## Sus scrofa Family with sequence similarity 98 member C (FAM98C)

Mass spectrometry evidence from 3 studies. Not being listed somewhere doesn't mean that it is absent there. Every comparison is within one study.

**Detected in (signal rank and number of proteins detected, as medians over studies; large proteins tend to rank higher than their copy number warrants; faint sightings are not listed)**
pancreas: #2000 of 6900 (1 study)
endometrium: #3200 of 5100 (1 study)
pancreatic ductal organoids: #4900 of 8300 (1 study)